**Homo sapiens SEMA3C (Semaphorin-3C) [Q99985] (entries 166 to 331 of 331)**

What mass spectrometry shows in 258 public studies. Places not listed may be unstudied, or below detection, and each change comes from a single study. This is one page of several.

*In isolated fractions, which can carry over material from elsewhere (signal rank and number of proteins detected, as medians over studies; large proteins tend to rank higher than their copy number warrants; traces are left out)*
iPSC-derived cardiac fibroblast matrix, decellularized extracellular matrix — #650 of 5700 (1 study)
AsPC-1 cells, culture medium — #320 of 1300 (1 study)
A549 cells, early endosomes (Homo sapiens with Influenza A virus) — #770 of 7400 (1 study)
HEK293T cells, culture medium — #350 of 1600 (1 study)
brain microvascular endothelial cells, extracellular vesicles — #380 of 1500 (1 study)
cancer-associated fibroblasts, culture medium — #650 of 4100 (1 study)
MDA-MB-468 cells, culture medium — #590 of 2400 (1 study)
WI-26 fibroblasts, culture medium — #530 of 2000 (1 study)
COLO 205 cells, extracellular vesicles — #550 of 2100 (1 study)
pancreatic cancer cell lines, culture medium — #780 of 4100 (1 study)
HCT116 cells, culture medium — #610 of 2400 (2 studies, 540 to 680)
LS1034 cells, culture medium — #940 of 5700 (1 study)
iPSC-derived cortical neurons, insoluble fraction — #750 of 3200 (1 study)
HBEC34-KT cells, culture medium — #950 of 5000 (1 study)
colorectal cancer cell lines, culture medium — #900 of 4100 (1 study)
glioblastoma cells, culture medium — #710 of 2400 (1 study)
ASC52telo cells, extracellular vesicles — #1100 of 3700 (1 study)
fibroblasts, organelles — #1500 of 6700 (1 study)
fibroblasts, organelles (Homo sapiens with Murine respirovirus) — #1500 of 6700 (1 study)
nasal epithelial cells, mucus — #1100 of 4000 (1 study)
glioblastoma cells, mitochondria-associated membranes — #1900 of 7500 (1 study)
A549 cells, late endosomes (Homo sapiens with Influenza A virus) — #1900 of 7200 (1 study)
engineered vascular tissue, ECM-enriched extract (guanidine) — #2300 of 7800 (1 study)

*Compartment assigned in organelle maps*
Golgi apparatus, including endosome and lysosome (UniProt gives secreted) — HCC827 cells, MCF7 cells, NCI-H322 cells
endoplasmic reticulum (UniProt gives secreted) — A549 cells

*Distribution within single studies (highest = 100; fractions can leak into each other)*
thyroid cancer cells 100, central nervous system cancer cell lines 97, upper aerodigestive tract cancer cell lines 86, kidney cancer cell lines 76, down to haematopoietic and lymphoid cancer cell lines 25
hCMEC/D3 cells plasma membrane 100, hCMEC/D3 cells crude membranes 85, HBMEC/ciB cells plasma membrane 32, HBMEC/ciB cells crude membranes 13
BT-549 cells 100, MCF7 cells 93, LCC2 cells 90, SK-BR-3 cells 71, down to HCC1569 cells 39
MCF7 cells 100, T47D cells 91, MDA-MB-157 cells 83, CAL-51 cells 78, down to SUM149PT cells 40
BT-549 cells 100, SUM185PE cells 83, MDA-MB-231 cells 54, MDA-MB-453 cells 48, down to HCC2157 cells 31
fractions of trophectoderm stem cells: extracellular vesicles 100, nanovesicles 33
HLE cells 100, SNU-182 cells 97, HLF cells 79, SNU-387 cells 59, down to Huh7 cells 1
lung cancer cell lines culture medium 100, cancer-associated fibroblasts culture medium 58, colorectal cancer cell lines culture medium 42, pancreatic cancer cell lines culture medium 35
HLE cells 100, SNU-182 cells 97, HLF cells 78, SNU-387 cells 58, down to Huh7 cells 1
NCI-H1437 cells culture medium 100, NCI-H23 cells culture medium 45, NCI-H1975 cells culture medium 25
IGROV1 cells 100, KURAMOCHI cells 47, JHOC-5 cells 34, SK-OV-3 cells 27
fractions of MDA-MB-231 cells: small extracellular vesicles 100, large extracellular vesicles 32, motile vesicles 18, blebbisomes 17

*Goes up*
human A375 melanoma cells; gemcitabine (20 nM, 24 h) vs untreated: 1.5× (n=3)
human A375 melanoma cells; vemurafenib (24 h) vs untreated: 4.6× (n=3)
human A431 epidermoid carcinoma cells; gefitinib (48 h) vs untreated, both with control siRNA: 1.4× (n=3)
human A549 lung adenocarcinoma cells; dexamethasone (1 µM, 48 h) vs untreated: 1.5× (n=4)
human ASC/TERT1 adipose-derived mesenchymal stem cells carrying an empty vector; osteogenic induction for 14 days vs growth medium (day 0), mock control cells: 4.4× (n=3)
human ASC/TERT1 adipose-derived mesenchymal stem cells carrying a control shRNA vector; osteogenic induction for 14 days vs growth medium (day 0), control shRNA cells: 2.9× (n=3)
extracellular vesicles from conditioned medium of human bone marrow mesenchymal stromal cells vs extracellular vesicles prepared from unconditioned platelet lysate-supplemented culture medium; active MSC-EV preparations vs platelet lysate EV control: 5.3× (n=3)
10-week cortical organoids differentiated from human induced pluripotent stem cells vs human induced pluripotent stem cells (UCLiOO017-A-1 line); cortical organoids (IDMA medium) vs undifferentiated iPSCs: quantified only in IDMA organoid (n=3)
10-week cortical organoids differentiated from human induced pluripotent stem cells vs human induced pluripotent stem cells (UCLiOO017-A-1 line); cortical organoids (BrainPhys medium) vs undifferentiated iPSCs: quantified only in BrainPhys organoid (n=3)
secreted proteins in conditioned medium of cultured human cells; STM METTL3 inhibitor vs DMSO: 1.4× (n=4)
cultured human cells; STM METTL3 inhibitor vs DMSO: 1.5× (n=4)
embryoid bodies differentiated from human hi12 iPSCs vs human hi12 induced pluripotent stem cells; embryoid bodies vs iPSCs: 2.6× (n=3)
embryoid bodies differentiated from human HS980 embryonic stem cells vs human HS980 embryonic stem cells; embryoid body differentiation vs undifferentiated stem cells: 1.5× (n=3)
normal human epidermal keratinocytes cultured from neonatal foreskin; Q-VD-OPh vs DMSO vehicle: 3× (n=3)
human HCT116 cells with auxin-inducible degron-tagged UPF1; auxin-induced UPF1 depletion (24 h) vs DMSO: 1.5× (n=4)
human HMC3 microglial cells; narciclasine (24 h) vs DMSO: 1.8× (n=3)
human HMC3 microglial cells; Torin2 (24 h) vs DMSO: 4.1× (n=3)
human Huh7 hepatoma cells; 10 mM FAC vs untreated: quantified only in 10 mM FAC (n=4)
human Huh7 hepatoma cells; 1 mM FAC with copper vs untreated: quantified only in 1 mM Cu-FAC (n=4)
human Huh7 hepatoma cells; 10 mM FAC with copper vs untreated: quantified only in 10 mM Cu-FAC (n=4)
NP-40-insoluble fraction of human IMR90 lung fibroblasts; replicative senescent vs proliferative: 2.3× (n=4)
NP-40-insoluble fraction of human IMR90 lung fibroblasts; replicative senescent vs proliferative, both ATP-supplemented: 2.3× (n=4)
NP-40-soluble fraction of human IMR90 lung fibroblasts; replicative senescent vs proliferative: 1.6× (n=4)
NP-40-soluble fraction of human IMR90 lung fibroblasts; replicative senescent vs proliferative, both ATP-supplemented: 1.8× (n=4)
total lysate of human IMR90 lung fibroblasts; replicative senescent vs proliferative: 1.8× (n=4)
human IMR90 lung fibroblasts; replicative senescent vs proliferative cells: 2.1× (n=4)
human IMR90 lung fibroblasts; replicative senescence vs proliferative cells: 1.8× (n=4)
human IMR90 lung fibroblasts; replicative senescence vs proliferative: 2.1× (n=4)
human IMR90 lung fibroblasts; replicative senescence vs proliferative, both treated with 8 uM Bortezomib for 4 h: 1.7× (n=4)
human hiPSC-derived Ngn2-induced neurons vs human hiPSCs; Ngn2-induced neurons (18 days) vs hiPSCs: 91× (n=2)
H9 human embryonic stem cells differentiating into induced neurons by NGN2 induction; day 2 vs day 0 of neuronal differentiation: 1.5× (n=2)
H9 human embryonic stem cells differentiating into induced neurons by NGN2 induction; day 4 vs day 0 of neuronal differentiation: 9× (n=2)
H9 human embryonic stem cells differentiating into induced neurons by NGN2 induction; day 6 vs day 0 of neuronal differentiation: 12× (n=2)
H9 human embryonic stem cells differentiating into induced neurons by NGN2 induction; day 8 vs day 0 of neuronal differentiation: 10× (n=2); this study has 3 more such comparisons
human iPSC-derived cells carrying doxycycline-inducible NGN2, cultured feeder-free; day 7 of neuronal induction vs undifferentiated iPSCs: quantified only in Day 7 neurons (n=3)
human iPSC-derived cells carrying doxycycline-inducible NGN2, cultured feeder-free; day 14 of neuronal induction vs undifferentiated iPSCs: quantified only in Day 14 neurons (n=3)
human induced pluripotent stem cells differentiated into keratinocytes in culture; day 17 of differentiation vs day 0: 1.6× (n=5)
human K029A melanoma cells; pitavastatin (24 h) vs DMSO, in BRAF-inhibitor resistant cells: 1.9× (n=3)
human K029A melanoma cells; chronic BRAF-inhibitor resistant vs parental, both DMSO-treated: 3.5× (n=3)
chronically BRAF-inhibitor adapted human K029A melanoma cells; pitavastatin (24 h) vs DMSO, in LacZ-expressing cells: 1.3× (n=3)
culture medium of human kidney PDGFRβ+ mesenchymal cells; TGF-β1 (48 h) vs untreated: 1.8× (n=3)
culture medium of human kidney PDGFRβ+ mesenchymal cells; TGF-β1 (72 h) vs untreated: 2.1× (n=3)
culture medium of human kidney PDGFRβ+ mesenchymal cells; TGF-β1 (96 h) vs untreated: 2.1× (n=3)
immortalized human KM155C25 skeletal muscle satellite cells; differentiation day 3 (72 h) vs proliferating myoblasts (day -1): 1.4× (n=3)
immortalized human KM155C25 skeletal muscle satellite cells; differentiation day 4 (96 h) vs proliferating myoblasts (day -1): 1.6× (n=3)
human MCF10A cells; TGF-β1 (10 days) vs untreated: 2.1× (n=2)
human MCF-7 breast cancer cells; FGF2 (24 h) vs control: 1.8× (n=3)
human MCF-7 breast cancer cells; FGF4 (24 h) vs control: 1.8× (n=3)
human MCF7 breast cancer cells; long-term estrogen-deprived (LTED) vs parental, both serum-starved and unstimulated: 2.5× (n=3)
human MCF7 breast cancer cells; long-term estrogen-deprived (LTED) cells in their own estrogen-free medium vs parental cells in normal medium: 2× (n=3)
human MCF7 breast cancer cells; long-term estrogen deprivation vs parental regular medium: 2.7× (n=3)
human MDA-MB-231 breast cancer cells; palbociclib (7 days) vs DMSO, in serum-containing medium: 1.5× (n=2)
human MDA-MB-231 breast cancer cells; palbociclib (7 days) vs DMSO, serum-free medium for the last 24 h: 1.4× (n=3)
human MiaPaCa-2 pancreatic cancer cells; FT709 (10 µM, 24 h) vs DMSO: 1.5× (n=6)
conditioned medium of immortalized Duchenne muscular dystrophy human myotubes; TGFb1 (20 ng/ml, 5 h) vs untreated, both with control siRNA: 2.6× (n=3)
conditioned medium of immortalized Duchenne muscular dystrophy human myotubes; TGFb1 (20 ng/ml, 5 h) vs untreated, both with SETDB1 knockdown: 2.5× (n=3)
human NCI-H2030 lung cancer cells; CDS2 knockout vs control sgRNA: 2.2× (n=4)
human PANC-1 pancreatic cancer cells; RMC-7977 (168 h) vs DMSO: 1.7× (n=3)
human PaTu-8902 pancreatic cancer cells; 500 nM brequinar (7 days) vs DMSO: 1.6× (n=3)
human PC3 cells; compound T (48 h) vs DMSO: 2.8× (n=3)
conditioned medium of placenta-derived mesenchymal stromal cells from human donors; IL-1β priming vs unprimed: 1.6× (n=3)
human PSN1 pancreatic cancer cells; JNJ-64619178 plus indisulam (96 h) vs DMSO: 2.1× (n=8)
human RWPE-1 benign prostate epithelial cells; KSFM vs MEM culture medium in RWPE-1 cells: 1.9× (n=3)
human SH-SY5Y neuroblastoma cells; heterozygous USP7 knockout vs wild type, undifferentiated: 1.9× (n=3)
human SH-SY5Y neuroblastoma cells; FT671 vs DMSO, undifferentiated: 3.8× (n=3)
human SH-SY5Y neuroblastoma cells; retinoic acid in 10% FBS for 6 days vs undifferentiated: 3.6× (n=3)
human SH-SY5Y neuroblastoma cells; retinoic acid then retinoic acid plus TPA in 10% FBS for 6 days vs undifferentiated: 4.3× (n=3)
human SH-SY5Y neuroblastoma cells; retinoic acid then retinoic acid plus TPA in 3% FBS for 6 days vs undifferentiated: 2.7× (n=3)
human SK-HEP-1 hepatocellular carcinoma cells; 3D culture vs 2D culture: 3.8× (n=4)
intact dorsal forebrain-enriched telencephalic organoids grown from human H9 embryonic stem cells; day 90 vs day 60: 2.1× (n=3)
small extracellular vesicles from human triple-negative breast cancer cells; chloroquine vs untreated, both in MAP1LC3B knockout: 1.9× (n=2)
human UM-Chor1 chordoma cells expressing Cas9; TBXT-inhibiting DARPin D4 vs control DARPin E3_5, both with non-targeting sgRNA: 7.3× (n=3)
human UM-Chor1 chordoma cells expressing Cas9; TBXT-inhibiting DARPin D4 vs control DARPin E3_5, both with IGFBP3 knockout: quantified only in IGFBP3 KO + TBXT inhib. (n=3)
secreted proteins in culture medium of human WI-26 fibroblasts; GRASP55 knockout vs wild type: 2.6× (n=4)

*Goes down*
human A549 cells; influenza A virus infection (18 h) vs mock: 1.8× (n=3)
human A549-ACE2 cells; DZNep vs vehicle, SARS-CoV-2 infected: 1.6× (n=4)
human bone marrow-derived mesenchymal stromal cells expanded in culture; adipogenic differentiation (14 days) vs undifferentiated: 2× (n=5)
primary normal human bronchial epithelial cells (NHBE) grown in culture; DZNep vs vehicle, mock-infected: 2.6× (n=6)
primary normal human bronchial epithelial cells (NHBE) grown in culture; DZNep vs vehicle, SARS-CoV-2 infected: 2.2× (n=6)
primary normal human bronchial epithelial cells (NHBE) grown in culture; SARS-CoV infection vs mock, both vehicle-treated: 1.6× (n=6)
primary normal human bronchial epithelial cells (NHBE) grown in culture; SARS-CoV-2 infection vs mock, both vehicle-treated: 1.9× (n=6)
human BT474 breast cancer cells; 20 µM E2 vs untreated: 2.3× (n=4)
human Calu-3 cells; SARS-CoV-2 infection (24 h) vs mock: 2.3× (n=3)
cultured human cells; covalent PIN1 inhibitor CL41 vs DMSO: 1.7× (n=2)
cultured human cells; covalent PIN1 inhibitor CL71 vs DMSO: 1.5× (n=2)
adipocytes differentiated in culture from stromal vascular fraction cells of human subcutaneous adipose tissue; rosiglitazone vs solvent control: 2.4× (n=7)
conditioned medium of human DiFi colorectal cancer cells; 3D bioreactor vs 2D plate culture, supermeres: quantified only in Supermere 2D (n=3)
human FreeStyle 293-F (HEK293) suspension cells; AAV5 triple transfection (72 h) vs mock transfection: 2.3× (n=3)
human HEK293 wild-type cells; hypoxia (1% O2, 1 week) vs normoxia (21% O2): quantified only in Normoxia (n=3)
human HEK cells with inducible His-tagged SPG7; doxycycline-induced SPG7 E409Q vs uninduced (DMSO): 2.3× (n=5)
human HFFF-TERT telomerase-immortalised foreskin fibroblasts; MVA infection (8 h) vs mock-infected: 1.7× (n=2)
human HFFF-TERT telomerase-immortalised foreskin fibroblasts; MVA infection (12 h) vs mock-infected: 1.9× (n=2)
human HFFF-TERT telomerase-immortalised foreskin fibroblasts; MVA infection (18 h) vs mock-infected: 1.7× (n=2)
proliferative early-passage human IMR90 lung fibroblasts; Inflachromene (5 days) vs untreated: 1.7× (n=3)
human induced pluripotent stem cells 201B7 vs human dermal fibroblasts HDF1388 in culture; iPSC 201B7 vs parental dermal fibroblasts: quantified only in Fibroblasts (n=3)
human K029A melanoma cells; pitavastatin plus GGPP vs pitavastatin alone, in BRAF-inhibitor resistant cells: 1.6× (n=3)
early-stage non-small cell lung cancer tumours; large cell neuroendocrine carcinoma vs adenocarcinoma: 1.3× (n=10)
human MDA-MB-231 triple-negative breast cancer cells; TR-57 (150 nM, 48 h) vs DMSO vehicle: 3.3× (n=11)
human MDA-MB-231 triple-negative breast cancer cells; radioresistant vs parental (radiosensitive): 3.2× (n=3)
human OE33 oesophageal adenocarcinoma cells; radioresistant OE33R vs parental radiosensitive OE33P: 3.9× (n=4)
human PANC-1 pancreatic carcinoma cells; vvDD-IL15 vaccinia virus infection vs mock: 1.5× (n=4)
human PANC-1 pancreatic carcinoma cells; vvDD-IL2 vaccinia virus infection vs mock: 1.4× (n=4)
human PaTu-8902 pancreatic cancer cells; 5 uM brequinar (7 days) vs DMSO: 1.5× (n=3)
human PC3 prostate cancer cells vs human RWPE-1 benign prostate epithelial cells; PC3 prostate cancer cells vs benign RWPE-1 cells, both in MEM: 1.6× (n=3)
human induced pluripotent stem cell-derived retinal pigment epithelium monolayers; 12 h after enzymatic dissociation vs undissociated monolayer: 2.2× (n=3)
human induced pluripotent stem cell-derived retinal pigment epithelium monolayers; 48 h after enzymatic dissociation vs undissociated monolayer: 1.8× (n=3)
human SUM159 breast cancer cells; MZ1-resistant vs parental: 1.8× (n=4)
human U251 glioblastoma cells under continuous temozolomide treatment; temozolomide for 3 days vs untreated: 1.6× (n=5)
human U251 glioblastoma cells under continuous temozolomide treatment; temozolomide for 6 days vs untreated: 2.3× (n=5)
human U251 glioblastoma cells under continuous temozolomide treatment; temozolomide for 10 days vs untreated: 1.7× (n=5)

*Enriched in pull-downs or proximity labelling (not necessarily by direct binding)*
avidin pull-downs from cultured human epithelial cells surface-labelled on ice; furan-biotin BF with NBS oxidation vs DMSO only: quantified only in BF + NBS (n=3)
avidin pull-downs from cultured human epithelial cells surface-labelled on ice; furan-biotin BF6 with NBS oxidation vs DMSO only: quantified only in BF6 + NBS (n=3)
streptavidin bead pull-downs from lysates of differentiated human KM571 muscle cells; LNA phosphorothioate SSO pull-down vs beads alone: quantified only in LNA SSO (n=3)
streptavidin bead pull-downs from lysates of differentiated human KM571 muscle cells; 2'MOE phosphorothioate SSO pull-down vs beads alone: quantified only in 2'MOE SSO (n=3)
streptavidin bead pull-downs from lysates of differentiated human KM571 muscle cells; tcDNA phosphorothioate SSO pull-down vs beads alone: quantified only in tcDNA SSO (n=3)
streptavidin bead pull-downs from lysates of differentiated human KM571 muscle cells; tcDNA TSB-C1 pull-down vs beads alone: quantified only in tcDNA TSB-C1 (n=3)
streptavidin bead pull-downs from lysates of differentiated human KM571 muscle cells; tcDNA TSB-T3 pull-down vs beads alone: quantified only in tcDNA TSB-T3 (n=3)
anti-GFP pull-downs from human HEK293 cells; GFP-NRBP1 pull-down vs wild-type cells (no GFP), both treated with 0.5 M sorbitol for 30 min: 2.4× (n=5, technical repeats)
cell surface of human 293T cells; biotinylated glycoproteins vs non-biotinylated background, parental cells: quantified only in PAR surface (n=4)
His6-tagged bait pull-downs on m-IMAC columns from human MCF-7 cell lysate; His6-Max pull-down vs His6-GFP control pull-down: 3.5× (n=3, technical repeats)

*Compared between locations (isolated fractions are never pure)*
Homo sapiens A549 cells; late vs early endosomes, infected without amphotericin B: 3.1× lower (n=3)
Homo sapiens culture medium; CAF secretome vs colorectal cancer cell secretome: 1.3× higher (n=9)
conditioned medium of human DiFi colorectal cancer cells; supermeres vs extracellular vesicle pellet, 2D culture: 11× higher (n=3)
Homo sapiens plasma membrane; HBMEC/ciB vs hCMEC/D3 plasma membrane: 3.2× lower (n=3)
Homo sapiens; hepatic stellate cells vs hepatocytes: quantified only in Stellate cells (n=3)
Homo sapiens; HLE cells vs PH5CH hepatocytes: 12× higher (n=3)
Homo sapiens iPSC-derived cortical neurons; neurites vs somata, wild-type ZNF804A: 3.4× higher (n=5)
extracellular vesicles from human MDA-MB-231 breast cancer cells; MoVes vs small EVs: 5.3× lower (n=3)
Homo sapiens trophectoderm stem cells; extracellular vesicles vs whole cell lysate: 6.2× higher (n=6)